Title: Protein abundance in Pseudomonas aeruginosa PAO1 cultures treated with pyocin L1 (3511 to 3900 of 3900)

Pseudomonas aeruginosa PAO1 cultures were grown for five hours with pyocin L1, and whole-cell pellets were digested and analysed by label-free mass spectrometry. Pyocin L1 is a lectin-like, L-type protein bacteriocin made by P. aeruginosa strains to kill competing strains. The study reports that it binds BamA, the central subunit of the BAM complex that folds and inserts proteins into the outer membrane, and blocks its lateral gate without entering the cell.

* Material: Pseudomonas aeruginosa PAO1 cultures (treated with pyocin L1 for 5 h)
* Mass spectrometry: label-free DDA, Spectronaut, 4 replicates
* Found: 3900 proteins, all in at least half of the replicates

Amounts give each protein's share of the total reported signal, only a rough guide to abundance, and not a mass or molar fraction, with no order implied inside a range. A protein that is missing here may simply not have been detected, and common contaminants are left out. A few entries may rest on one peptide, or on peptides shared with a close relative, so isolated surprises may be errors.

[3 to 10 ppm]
* algZ Alginate biosynthesis protein AlgZ/FimS
* amtB Ammonium transporter
* antA Anthranilate dioxygenase large subunit
* aprA Serralysin
* arnT Undecaprenyl phosphate-alpha-4-amino-4-deoxy-L-arabinose arabinosyl transferase
* aroP2 Aromatic amino acid transport protein AroP
* arr cyclic-guanylate-specific phosphodiesterase
* azoR1 FMN-dependent NAD(P)H:quinone oxidoreductase 1
* azoR2 FMN-dependent NADH:quinone oxidoreductase 2
* bauR HTH-type transcriptional activator BauR
* bexR Bistable expression regulator, BexR
* bioD ATP-dependent dethiobiotin synthetase BioD
* bphO Heme oxygenase, BphO
* carO Calcium-regulated OB-fold protein CarO
* cioA Cyanide insensitive terminal oxidase
* coxA Cytochrome c oxidase subunit 1
* ctpH Methyl-accepting chemotaxis protein CtpH
* cyoA Cytochrome bo(3) ubiquinol oxidase subunit 2
* cyoB Cytochrome bo(3) ubiquinol oxidase subunit 1
* dinB DNA polymerase IV
* dusB tRNA-dihydrouridine synthase B
* ercS histidine kinase
* exsB Type 3 secretion system pilotin
* exsE Type III secretion regulatory protein ExsE
* fan1 Fanconi-associated nuclease 1 homolog
* fleS Sensor protein kinase FleS
* flgC Flagellar basal-body rod protein FlgC
* flgM Negative regulator of flagellin synthesis
* foxR Anti-sigma factor FoxR
* glgP Alpha-1,4 glucan phosphorylase
* glpT Glycerol-3-phosphate transporter
* gpuA Guanidinopropionase
* gpuR Transcriptional activator GpuR
* gtdA Gentisate 1,2-dioxygenase
* hscB Co-chaperone protein HscB homolog
* hudA Pyrrole-2-carboxylic acid decarboxylase
* ilvA2 L-threonine dehydratase
* irlR Two-component response regulator
* lldP L-lactate permease
* mdcB Probable 2-(5''-triphosphoribosyl)-3'-dephosphocoenzyme-A synthase
* mdcG Phosphoribosyl-dephospho-CoA transferase
* moaB1 Molybdenum cofactor biosynthesis protein B
* moaE Molybdopterin synthase catalytic subunit
* modA Tungstate/molybdate/chromate-binding protein ModA
* napF Ferredoxin-type protein NapF
* nbdA Cyclic di-GMP phosphodiesterase NbdA
* ndvB Beta-monoglucosyldiacylglycerol synthase
* nirH Siroheme decarboxylase NirH subunit
* nirJ Heme d1 biosynthesis protein NirJ
* norC Nitric oxide reductase subunit C
* opmQ Pyoverdine export outer membrane protein OpmQ
* ospR OspR
* PA0015 TPR repeat-containing protein PA0015
* PA0032 Probable transcriptional regulator
* PA0040 POTRA domain-containing protein
* PA0056 Probable transcriptional regulator
* PA0057 Metallo-beta-lactamase domain-containing protein
* PA0097 DUF2169 domain-containing protein
* PA0107 Cytochrome c oxidase assembly protein CtaG
* PA0116 HTH hxlR-type domain-containing protein
* PA0147 2-oxoglutarate-dependent ethylene/succinate-forming enzyme
* PA0168 Thymidylate synthase
* PA0194 TauD/TfdA-like domain-containing protein
* PA0200 DUF3079 domain-containing protein
* PA0218 Probable transcriptional regulator
* PA0270 Cupin type-2 domain-containing protein
* PA0275 Probable transcriptional regulator
* PA0284 DUF2292 domain-containing protein
* PA0338 diguanylate cyclase
* PA0343 Methyltransferase FkbM domain-containing protein
* PA0368 AB hydrolase-1 domain-containing protein
* PA0384 Uncharacterized protein
* PA0397 Probable cation efflux system protein
* PA0480 Probable hydrolase
* PA0505 Pyrroloquinoline quinone biosynthesis protein PqqE
* PA0531 Probable glutamine amidotransferase
* PA0560 YgjP-like metallopeptidase domain-containing protein
* PA0564 Probable transcriptional regulator
* PA0624 Phage tail assembly protein
* PA0628 Phage late control D family protein
* PA0629 Glycoside hydrolase family 19 protein
* PA0636 Bacteriophage tail tape measure C-terminal domain-containing protein
* PA0637 Phage tail protein
* PA0638 Probable bacteriophage protein
* PA0690 Filamentous haemagglutinin FhaB/tRNA nuclease CdiA-like TPS domain-containing protein
* PA0698 YbjN domain-containing protein
* PA0708 Probable transcriptional regulator
* PA0788 peptidoglycan glycosyltransferase
* PA0801 PepSY domain-containing protein
* PA0805 DUF3509 domain-containing protein
* PA0827 Secreted protein
* PA0830 Metal-dependent hydrolase
* PA0930 histidine kinase
* PA0957 Thioesterase domain-containing protein
* PA1006 UPF0033 domain-containing protein
* PA1020 Probable acyl-CoA dehydrogenase
* PA1022 Probable acyl-CoA dehydrogenase
* PA1059 Na+/H+ antiporter subunit G
* PA1065 DUF488 domain-containing protein
* PA1111 Peptidase C39 domain-containing protein
* PA1138 Probable transcriptional regulator
* PA1143 HAD-IB family hydrolase
* PA1167 Alginate lyase 2 domain-containing protein
* PA1184 Probable transcriptional regulator
* PA1188 CoA transferase
* PA1209 Rhodanese domain-containing protein
* PA1219 Thioesterase domain-containing protein
* PA1251 Probable chemotaxis transducer
* PA1274 Nitroreductase domain-containing protein
* PA1280 Histidine phosphatase family protein
* PA1290 Probable transcriptional regulator
* PA1299 UPF0260 protein PA1299
* PA1303 Signal peptidase I
* PA1308 DUF2937 family protein
* PA1312 Probable transcriptional regulator
* PA1315 Probable transcriptional regulator
* PA1331 CBS domain-containing protein
* PA1350 DUF899 domain-containing protein
* PA1359 Probable transcriptional regulator
* PA1364 Probable transmembrane sensor
* PA1365 Probable siderophore receptor
* PA1366 protein adenylyltransferase
* PA1369 Uncharacterized protein
* PA1370 DUF4209 domain-containing protein
* PA1378 Uncharacterized protein
* PA1379 Probable short-chain dehydrogenase
* PA1395 Lipoprotein
* PA1396 histidine kinase
* PA1402 O-methyltransferase
* PA1416 FAD-binding PCMH-type domain-containing protein
* PA1424 tRNA-uridine aminocarboxypropyltransferase
* PA1428 N-acetyltransferase domain-containing protein
* PA1467 HTH deoR-type domain-containing protein
* PA1489 FAD/NAD(P)-binding oxidoreductase
* PA1495 N-methyl-d-aspartate receptor nmdar2c subunit
* PA1496 Probable potassium channel
* PA1510 Alpha/beta hydrolase
* PA1531 Uncharacterized protein
* PA1537 Probable short-chain dehydrogenase
* PA1545 Uncharacterized protein PA1545
* PA1573 DUF1287 domain-containing protein
* PA1591 DUF599 family protein
* PA1604 Uncharacterized protein
* PA1627 Pyruvate dehydrogenase complex repressor
* PA1629 Probable enoyl-CoA hydratase/isomerase
* PA1645 DUF5086 domain-containing protein
* PA1647 Probable sulfate transporter
* PA1808 Probable permease of ABC transporter
* PA1884 Probable transcriptional regulator
* PA1885 N-acetyltransferase domain-containing protein
* PA1887 Secreted protein
* PA1893 Acyl-homoserine lactone acylase QuiP
* PA1930 Probable chemotaxis transducer
* PA1972 Phosphoethanolamine--lipid A transferase
* PA2018 Efflux pump membrane transporter
* PA2034 Methyltransferase domain-containing protein
* PA2048 ABM domain-containing protein
* PA2062 Probable pyridoxal-phosphate dependent enzyme
* PA2095 Methyltransferase
* PA2097 Probable flavin-binding monooxygenase
* PA2098 Probable esterase/deacetylase
* PA2122 Fatty acid hydroxylase domain-containing protein
* PA2162 Probable glycosyl hydrolase
* PA2169 DUF2383 domain-containing protein
* PA2179 Methyltransferase small domain-containing protein
* PA2205 Lipoprotein
* PA2220 Putative transcriptional regulator
* PA2224 Secreted protein
* PA2225 TonB C-terminal domain-containing protein
* PA2287 Transmembrane protein
* PA2361 Type VI secretion system component TssM1 N-terminal domain-containing protein
* PA2370 Type VI secretion system baseplate subunit TssG
* PA2373 Gp5/Type VI secretion system Vgr protein OB-fold domain-containing protein
* PA2381 DUF1654 domain-containing protein
* PA2383 Probable transcriptional regulator
* PA2403 PepSY domain-containing protein
* PA2404 Thiamine pyrophosphate-binding protein
* PA2435 Probable cation-transporting P-type ATPase
* PA2440 Polysaccharide deacetylase family protein
* PA2447 Probable transcriptional regulator
* PA2450 Secreted protein
* PA2455 N-acetyltransferase domain-containing protein
* PA2459 CdiIo1
* PA2479 Probable two-component response regulator
* PA2484 Uncharacterized protein
* PA2488 Probable transcriptional regulator
* PA2524 Sensor protein
* PA2534 Probable transcriptional regulator
* PA2546 Probable ring-cleaving dioxygenase
* PA2558 Protein MgtC
* PA2565 DUF1641 domain-containing protein
* PA2569 Secreted protein
* PA2607 Sulfurtransferase complex subunit TusB
* PA2651 AI-2E family transporter
* PA2704 Probable transcriptional regulator
* PA2713 HTH hxlR-type domain-containing protein
* PA2724 Cyclic nucleotide-binding domain-containing protein
* PA2751 YihY/virulence factor BrkB family protein
* PA2758 Probable transcriptional regulator
* PA2792 Secreted protein
* PA2842 PABS domain-containing protein
* PA2848 Probable transcriptional regulator
* PA2879 Probable transcriptional regulator
* PA2912 Probable ATP-binding component of ABC transporter
* PA2985 DUF2062 domain-containing protein
* PA3027 Probable transcriptional regulator
* PA3036 Pyridoxamine 5'-phosphate oxidase putative domain-containing protein
* PA3069 Lipoprotein
* PA3072 DUF4381 domain-containing protein
* PA3089 DUF1853 family protein
* PA3119 Methyltransferase type 11 domain-containing protein
* PA3180 Nudix hydrolase domain-containing protein
* PA3207 Histidine kinase
* PA3224 3-phosphoglycerate kinase
* PA3251 Alkaline phosphatase family protein
* PA3288 Isochorismatase-like domain-containing protein
* PA3334 Probable acyl carrier protein
* PA3401 ABC-2 type transporter transmembrane domain-containing protein
* PA3409 Probable transmembrane sensor
* PA3423 Probable transcriptional regulator
* PA3429 Probable epoxide hydrolase
* PA3433 Probable transcriptional regulator
* PA3507 Probable short-chain dehydrogenase
* PA3508 Probable transcriptional regulator
* PA3513 SsuA/THI5-like domain-containing protein
* PA3564 Uncharacterized protein
* PA3630 Probable transcriptional regulator
* PA3715 Multidrug ABC transporter ATPase
* PA3830 Probable transcriptional regulator
* PA3851 VIT family protein
* PA3931 Methionine ABC transporter substrate-binding protein
* PA3932 Probable transcriptional regulator
* PA3953 Isochorismatase-like domain-containing protein
* PA3978 Sel1 repeat family protein
* PA4041 Mandelate racemase/muconate lactonizing enzyme C-terminal domain-containing protein
* PA4063 DUF2796 domain-containing protein
* PA4065 ABC transporter permease
* PA4070 Probable transcriptional regulator
* PA4072 Probable amino acid permease
* PA4075 Class I SAM-dependent methyltransferase
* PA4077 Probable transcriptional regulator
* PA4120 Probable transcriptional regulator
* PA4142 Probable secretion protein
* PA4155 Luciferase-like domain-containing protein
* PA4166 Probable acetyltransferase
* PA4167 Probable oxidoreductase
* PA4184 Probable transcriptional regulator
* PA4288 Probable transcriptional regulator
* PA4339 Probable phospholipase
* PA4346 Amidase
* PA4353 ACP phosphodiesterase
* PA4509 Carboxyltransferase domain-containing protein
* PA4532 Cobalt transport protein CbiM
* PA4574 UPF0114 protein PA4574
* PA4592 Probable outer membrane protein
* PA4603 Uncharacterized protein
* PA4652 PapC-like C-terminal domain-containing protein
* PA4658 DUF1722 domain-containing protein
* PA4714 DUF411 domain-containing protein
* PA4803 Methyltransferase domain-containing protein
* PA4871 Transmembrane protein
* PA4886 Sensor protein
* PA4889 Probable oxidoreductase
* PA4925 Small-conductance mechanosensitive channel
* PA4926 Transglutaminase-like domain-containing protein
* PA4927 Uncharacterized protein
* PA4962 Metal-dependent hydrolase
* PA4978 ATP-grasp domain-containing protein
* PA4984 Probable transcriptional regulator
* PA5085 Probable transcriptional regulator
* PA5093 Probable histidine/phenylalanine ammonia-lyase
* PA5144 N-acetyltransferase domain-containing protein
* PA5156 Methyltransferase domain-containing protein
* PA5185 Uncharacterized protein
* PA5211 NfeD-like C-terminal domain-containing protein
* PA5216 Probable permease of ABC iron transporter
* PA5244 VTT domain-containing protein
* PA5248 Cytochrome c domain-containing protein
* PA5251 Small-conductance mechanosensitive channel
* PA5283 Probable transcriptional regulator
* PA5290 MCM domain-containing protein
* PA5305 DUF1318 domain-containing protein
* PA5318 DUF2867 domain-containing protein
* PA5359 Lipoprotein
* PA5363 Peptidase M23
* PA5473 PhoU domain-containing protein
* PA5494 DUF2782 domain-containing protein
* PA5527 Knr4/Smi1-like domain-containing protein
* PA5544 TRAP C4-dicarboxylate transport system permease DctM subunit domain-containing protein
* PA5551 Peptidase M23 domain-containing protein
* pcaH Protocatechuate 3,4-dioxygenase, beta subunit
* pchB Isochorismate pyruvate lyase
* pelD PelD
* pelF PelF
* pfeS Sensor protein PfeS
* pgpA Phosphatidylglycerophosphatase A
* phoR Phosphate regulon sensor protein PhoR
* pilS Sensor protein kinase PilS
* pobA p-hydroxybenzoate hydroxylase
* poxB Pyruvate dehydrogenase (Cytochrome)
* pprA Two-component sensor PprA
* pqqE PqqA peptide cyclase
* pqqF Coenzyme PQQ synthesis protein F
* prmC Release factor glutamine methyltransferase
* pscC Type 3 secretion system secretin
* pscJ Lipoprotein
* pvdO PvdO
* pvdQ Acyl-homoserine lactone acylase PvdQ
* pvdT Pyoverdine export ATP-binding/permease protein PvdT
* pykF Pyruvate kinase
* qteE Quorum threshold expression element, QteE
* queG Epoxyqueuosine reductase
* quiC1 3-dehydroshikimate dehydratase
* rodA Peptidoglycan glycosyltransferase MrdB
* sdhE FAD assembly factor SdhE
* sodA Superoxide dismutase [Mn]
* soxG Sarcosine oxidase gamma subunit
* speH S-adenosylmethionine decarboxylase proenzyme
* sprT Protein SprT
* stk1 Serine-threonine kinase Stk1
* tatC Sec-independent protein translocase protein TatC
* tgpA Protein-glutamine gamma-glutamyltransferase
* trpI HTH-type transcriptional regulator TrpI
* tse7 DNase toxin Tse7
* tsi1 Immune protein Tsi1
* ubiV Ubiquinone biosynthesis protein UbiV
* vgrG4b Type VI secretion system spike protein VgrG4b
* xcpV Type II secretion system protein I
* xerC Tyrosine recombinase XerC

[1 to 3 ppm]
* agmR Glycerol metabolism activator
* braD High-affinity branched-chain amino acid transport system permease protein BraD
* cdhR HTH-type transcriptional regulator CdhR
* flgB Flagellar basal body rod protein FlgB
* mdlC Benzoylformate decarboxylase
* mraY Phospho-N-acetylmuramoyl-pentapeptide-transferase
* PA0096 DUF6484 domain-containing protein
* PA0226 3-oxoadipate CoA-transferase
* PA0422 Cytochrome b561 bacterial/Ni-hydrogenase domain-containing protein
* PA0445 Probable family 20 transposase
* PA0646 Phage tail protein
* PA0749 Vancomycin resistance protein
* PA0781 TonB-dependent receptor
* PA0829 Probable hydrolase
* PA0879 Probable acyl-CoA dehydrogenase
* PA1012 Metallo-beta-lactamase domain-containing protein
* PA1029 Antitoxin Xre/MbcA/ParS-like toxin-binding domain-containing protein
* PA1145 Probable transcriptional regulator
* PA1301 Probable transmembrane sensor
* PA1316 Probable major facilitator superfamily (MFS) transporter
* PA1522 Xanthine dehydrogenase accessory protein XdhC
* PA1538 Baeyer-Villiger monooxygenase
* PA1826 Probable transcriptional regulator
* PA1850 Probable transcriptional regulator
* PA2127 Phosphoadenosine phosphosulphate reductase domain-containing protein
* PA2212 Putative 4-hydroxythreonine-4-phosphate dehydrogenase 2
* PA2215 Mandelate racemase/muconate lactonizing enzyme C-terminal domain-containing protein
* PA2384 Transcriptional repressor
* PA2496 Damage-inducible protein DinB
* PA2568 Uncharacterized protein
* PA2578 Acetyltransferase PA2578
* PA2696 Probable transcriptional regulator
* PA2710 LysE family translocator
* PA2803 HAD family phosphatase
* PA2883 DUF2897 family protein
* PA2936 Cytochrome b561 bacterial/Ni-hydrogenase domain-containing protein
* PA3137 Probable major facilitator superfamily (MFS) transporter
* PA3177 diguanylate cyclase
* PA3232 Probable nuclease
* PA3345 HPt domain-containing protein
* PA3766 Probable aromatic amino acid transporter
* PA3927 Probable transcriptional regulator
* PA3973 Probable transcriptional regulator
* PA4027 Uncharacterized protein
* PA4071 DUF3156 family protein
* PA4622 Probable major facilitator superfamily (MFS) transporter
* PA4625 Filamentous haemagglutinin FhaB/tRNA nuclease CdiA-like TPS domain-containing protein
* PA4849 Transmembrane protein
* PA5088 Sel1 repeat family protein
* PA5324 Probable transcriptional regulator
* PA5326 Alanine racemase N-terminal domain-containing protein
* PA5390 succinyl-diaminopimelate desuccinylase
* PA5431 Probable transcriptional regulator
* PA5458 Acyltransferase 3 domain-containing protein
* rocR Cyclic di-GMP phosphodiesterase RocR
* tssE1 Type VI secretion system component TssE1
* vgrG2a Type VI secretion system spike protein VgrG2a

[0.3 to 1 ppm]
* PA0881 MmgE/PrpD family protein
* PA1915 PucR family transcriptional regulator
* PA4910 Branched chain amino acid ABC transporter ATP binding protein
* PA5295 Bifunctional diguanylate cyclase/phosphodiesterase